## yddB (Uncharacterized protein YddB), Escherichia coli

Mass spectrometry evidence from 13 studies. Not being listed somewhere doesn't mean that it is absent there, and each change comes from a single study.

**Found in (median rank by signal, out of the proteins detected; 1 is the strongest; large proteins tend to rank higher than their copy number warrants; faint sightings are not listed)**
* cultured cells: #1000 of 2100 (7 studies, 350 to 1700)

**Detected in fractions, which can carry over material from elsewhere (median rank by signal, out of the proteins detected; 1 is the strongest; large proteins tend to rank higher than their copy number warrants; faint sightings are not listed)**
* cultured cells, membrane vesicles, gradient fraction 10: #150 of 1100 (1 study)
* cultured cells, membrane vesicles: #210 of 1500 (1 study)
* cultured cells, membrane vesicles, gradient fraction 8: #300 of 2000 (1 study)
* cultured cells, membrane vesicles, gradient fraction 11: #360 of 1900 (1 study)
* cultured cells, membrane vesicles, gradient fraction 7: #400 of 2000 (1 study)
* cultured cells, membranes: #430 of 1600 (2 studies, 310 to 550)
* cultured cells, membrane vesicles, gradient fraction 6: #550 of 2000 (1 study)

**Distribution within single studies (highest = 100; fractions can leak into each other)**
* fractions of cultured cells: membrane vesicles 100, membrane vesicles, gradient fraction 10 98, membrane vesicles, gradient fraction 8 87, membrane vesicles, gradient fraction 11 65, down to membrane vesicles, gradient fraction 2 10

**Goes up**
* fur deletion vs wild type, anaerobic growth [uropathogenic Escherichia coli CFT073 cells grown in MOPS glucose minimal medium]: 1400x (n=3)
* fur ryhB double deletion vs wild type, anaerobic growth [uropathogenic Escherichia coli CFT073 cells grown in MOPS glucose minimal medium]: 90x (n=3)
* fur ryhB double deletion vs wild type, aerobic growth [uropathogenic Escherichia coli CFT073 cells grown in MOPS glucose minimal medium]: 15x (n=3)
* aerobic vs anaerobic growth, wild type [uropathogenic Escherichia coli CFT073 cells grown in MOPS glucose minimal medium]: 4.2x (n=3); this study has 4 more such comparisons
* hfq deletion vs wild type [Escherichia coli K-12 MG1655 cells grown in Gutnick minimal medium and nitrogen-starved for 24 h]: 2x (n=3)
* lon E240K suppressor vs rnpA49 parent, both at 40 C [Escherichia coli K-12 MG1655 cultures]: 2.2x (n=2)
* 5x rnpA49 amplification vs rnpA49 parent, both at 30 C [Escherichia coli K-12 MG1655 cultures]: 1.3x (n=2)
* 5x rnpA49 amplification vs rnpA49 parent, both at 40 C [Escherichia coli K-12 MG1655 cultures]: 2.8x (n=2)

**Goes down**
* editing-deficient IleRS vs wild-type IleRS, both with clpB deletion and valine added [Escherichia coli K-12 cells]: 2.8x (n=4)
* editing-deficient IleRS vs wild-type IleRS, both with clpB deletion and norvaline added [Escherichia coli K-12 cells]: 2x (n=4)
* valine added vs no addition, editing-deficient IleRS with clpB deletion [Escherichia coli K-12 cells]: 2.4x (n=4)
* valine added vs no addition, editing-deficient IleRS [Escherichia coli K-12 cells]: 2.3x (n=4)
* glucose plus casamino acids vs glucose only, argR deletion [Escherichia coli BW25113 cells grown in M9 minimal medium]: quantified only in argR glucose (n=3)